**PM20D1 – N-fatty-acyl-amino acid synthase/hydrolase PM20D1 in Gallus gallus**

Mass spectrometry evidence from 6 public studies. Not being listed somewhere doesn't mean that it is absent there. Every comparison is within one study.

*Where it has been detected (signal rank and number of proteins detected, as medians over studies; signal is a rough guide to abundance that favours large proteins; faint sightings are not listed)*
• bursa of Fabricius (Gallus gallus with Reticuloendotheliosis virus) — no. 1100 of 5600 (1 study)
• liver — no. 1100 of 5300 (1 study)
• DT40 cells — no. 2500 of 6100 (1 study)
• brain — no. 4100 of 6300 (1 study)

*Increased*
• chondrogenic micromass cultures from chicken embryonic limb bud chondroprogenitor cells; day 15 vs day 1 of chondrogenic culture: 2.4x (n=3)
• chondrogenic micromass cultures from chicken embryonic limb bud chondroprogenitor cells; day 6 vs day 1 of chondrogenic culture: 2.4x (n=3)

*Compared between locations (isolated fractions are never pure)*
• Gallus gallus embryo cells; migrasomes (collagen) vs cell body: 3.6x higher (n=3)
• Gallus gallus embryo cells; migrasomes (trypsin) vs cell body: 2.7x higher (n=2)